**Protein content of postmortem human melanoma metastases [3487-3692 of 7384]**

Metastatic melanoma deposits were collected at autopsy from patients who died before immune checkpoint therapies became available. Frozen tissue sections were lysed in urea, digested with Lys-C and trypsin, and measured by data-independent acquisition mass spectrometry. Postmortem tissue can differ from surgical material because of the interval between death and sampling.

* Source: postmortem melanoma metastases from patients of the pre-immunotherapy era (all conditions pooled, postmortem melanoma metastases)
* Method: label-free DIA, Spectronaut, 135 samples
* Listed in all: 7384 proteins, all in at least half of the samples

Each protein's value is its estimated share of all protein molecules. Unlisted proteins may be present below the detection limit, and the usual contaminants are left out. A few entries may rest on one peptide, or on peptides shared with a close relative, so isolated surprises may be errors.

3487. NUP98 | 37 ppm
3488. MRPL53 | 37 ppm
3489. CDK5 | 37 ppm
3490. SRP19 | 37 ppm
3491. PTPN23 | 37 ppm
3492. PTP4A2 | 37 ppm
3493. CKAP5 | 37 ppm
3494. ARRB2 | 37 ppm
3495. APOBR | 37 ppm
3496. POLDIP2 | 37 ppm
3497. PELP1 | 36 ppm
3498. DHCR7 | 36 ppm
3499. RNF126 | 36 ppm
3500. GOLGA2 | 36 ppm
3501. HGH1 | 36 ppm
3502. RABGGTB | 36 ppm
3503. OPA3 | 36 ppm
3504. RBM12B | 36 ppm
3505. HMBS | 36 ppm
3506. CNOT1 | 36 ppm
3507. RABL6 | 36 ppm
3508. UBE2G2 | 36 ppm
3509. USP47 | 36 ppm
3510. DCK | 36 ppm
3511. PNN | 36 ppm
3512. RPS6KA3 | 36 ppm
3513. OXA1L | 36 ppm
3514. TBCC | 36 ppm
3515. QNG1 | 36 ppm
3516. PDK2 | 36 ppm
3517. TMX2 | 36 ppm
3518. HPR | 36 ppm
3519. GOLPH3 | 36 ppm
3520. RAB3GAP2 | 36 ppm
3521. GATD1 | 36 ppm
3522. TRIR | 36 ppm
3523. SMAD3 | 36 ppm
3524. NAA25 | 36 ppm
3525. LRCH3 | 36 ppm
3526. CNOT9 | 36 ppm
3527. PPP2R5C | 36 ppm
3528. EIF2B3 | 36 ppm
3529. CBR4 | 36 ppm
3530. GBP5 | 36 ppm
3531. SMG6 | 36 ppm
3532. ESPL1 | 36 ppm
3533. DDX55 | 36 ppm
3534. LARP1B | 36 ppm
3535. NUP58 | 36 ppm
3536. MRPL13 | 36 ppm
3537. SNX17 | 36 ppm
3538. DNAJA4 | 36 ppm
3539. PPIL2 | 36 ppm
3540. EXOC8 | 36 ppm
3541. ISY1 | 36 ppm
3542. RAD21 | 36 ppm
3543. GPR107 | 36 ppm
3544. GNAQ | 36 ppm
3545. DGUOK | 36 ppm
3546. CLN6 | 36 ppm
3547. HVCN1 | 36 ppm
3548. IFT27 | 36 ppm
3549. IGLV8-61 | 36 ppm
3550. MRPS10 | 36 ppm
3551. SLC67A1 | 36 ppm
3552. APOO | 36 ppm
3553. ADIRF | 36 ppm
3554. GABARAPL2 | 36 ppm
3555. RBCK1 | 36 ppm
3556. ASAP1 | 36 ppm
3557. TBC1D10A | 36 ppm
3558. SSU72 | 36 ppm
3559. SUPT5H | 36 ppm
3560. L2HGDH | 36 ppm
3561. PPFIBP2 | 36 ppm
3562. MTREX | 36 ppm
3563. PLCG1 | 36 ppm
3564. PTDSS1 | 35 ppm
3565. NOC2L | 35 ppm
3566. CIAO2A | 35 ppm
3567. PPP1R14B | 35 ppm
3568. SZRD1 | 35 ppm
3569. FIP1L1 | 35 ppm
3570. DHX8 | 35 ppm
3571. QTRT1 | 35 ppm
3572. MT-ND1 | 35 ppm
3573. MACROH2A2 | 35 ppm
3574. HMGN5 | 35 ppm
3575. VPS33B | 35 ppm
3576. PXK | 35 ppm
3577. VPS35L | 35 ppm
3578. HIP1 | 35 ppm
3579. BUD31 | 35 ppm
3580. BABAM2 | 35 ppm
3581. GNL3 | 35 ppm
3582. EPM2AIP1 | 35 ppm
3583. INPP1 | 35 ppm
3584. WDR5 | 35 ppm
3585. GLMP | 35 ppm
3586. MAN2B2 | 35 ppm
3587. PEX11B | 35 ppm
3588. MAP1LC3B2/MAP1LC3B | 35 ppm
3589. SPATS2L | 35 ppm
3590. MRPL18 | 35 ppm
3591. LST1 | 35 ppm
3592. ARMC10 | 35 ppm
3593. ANKS1A | 35 ppm
3594. MRPS26 | 35 ppm
3595. SLC27A3 | 35 ppm
3596. RUSF1 | 35 ppm
3597. THBS2 | 35 ppm
3598. NEXN | 35 ppm
3599. CAB39 | 35 ppm
3600. WIPI1 | 35 ppm
3601. FAM210B | 35 ppm
3602. AGPAT3 | 35 ppm
3603. NUP85 | 35 ppm
3604. MTTP | 35 ppm
3605. WDR11 | 35 ppm
3606. TMLHE | 35 ppm
3607. STX4 | 35 ppm
3608. NFYC | 35 ppm
3609. DDX54 | 35 ppm
3610. MEPCE | 35 ppm
3611. MCM4 | 35 ppm
3612. PCCB | 35 ppm
3613. SLC11A2 | 35 ppm
3614. TIMM29 | 35 ppm
3615. STXBP2 | 35 ppm
3616. ELMO1 | 35 ppm
3617. MAPKAPK2 | 35 ppm
3618. OLFML3 | 35 ppm
3619. FKBP15 | 35 ppm
3620. RANBP10 | 35 ppm
3621. PLA2G2A | 35 ppm
3622. CTSS | 35 ppm
3623. CASP4 | 35 ppm
3624. OTUD4 | 35 ppm
3625. GOLT1B | 35 ppm
3626. TOMM34 | 35 ppm
3627. DNAJC19 | 35 ppm
3628. WASH3P/WASH2P | 35 ppm
3629. COMMD3 | 35 ppm
3630. HMOX1 | 35 ppm
3631. BAG1 | 35 ppm
3632. DPYD | 35 ppm
3633. UTP18 | 35 ppm
3634. EPB41L1 | 35 ppm
3635. AGPS | 35 ppm
3636. WDR13 | 35 ppm
3637. LYRM4 | 35 ppm
3638. MRPL47 | 35 ppm
3639. UTP20 | 35 ppm
3640. NDUFAF7 | 35 ppm
3641. WNK1 | 35 ppm
3642. FARP2 | 35 ppm
3643. GALK2 | 35 ppm
3644. RUFY1 | 35 ppm
3645. NAT10 | 35 ppm
3646. PCYT1A | 35 ppm
3647. SHFL | 34 ppm
3648. ITGA2 | 34 ppm
3649. VPS36 | 34 ppm
3650. PKN2 | 34 ppm
3651. TRAPPC6B | 34 ppm
3652. SLC33A1 | 34 ppm
3653. FASTKD5 | 34 ppm
3654. SOD3 | 34 ppm
3655. PEX14 | 34 ppm
3656. CEP162 | 34 ppm
3657. MRPS5 | 34 ppm
3658. FNBP1 | 34 ppm
3659. SCAMP2 | 34 ppm
3660. FHIP1B | 34 ppm
3661. IGBP1 | 34 ppm
3662. CUL5 | 34 ppm
3663. OGA | 34 ppm
3664. INPP5F | 34 ppm
3665. COMMD5 | 34 ppm
3666. CROCC | 34 ppm
3667. ME1 | 34 ppm
3668. COMMD6 | 34 ppm
3669. SMG1 | 34 ppm
3670. UBE3A | 34 ppm
3671. TMED3 | 34 ppm
3672. TNPO2 | 34 ppm
3673. XPNPEP3 | 34 ppm
3674. NUP153 | 34 ppm
3675. PQBP1 | 34 ppm
3676. HGSNAT | 34 ppm
3677. C19orf53 | 34 ppm
3678. MRPS2 | 34 ppm
3679. GATAD2A | 34 ppm
3680. RBM26 | 34 ppm
3681. PFKFB1 | 34 ppm
3682. SPP1 | 34 ppm
3683. ACSF3 | 34 ppm
3684. ARL6IP4 | 34 ppm
3685. STXBP3 | 34 ppm
3686. SLC25A15 | 34 ppm
3687. TIMM22 | 34 ppm
3688. WTAP | 34 ppm
3689. OAS2 | 34 ppm
3690. GAMT | 34 ppm
3691. STING1 | 34 ppm
3692. CTU1 | 34 ppm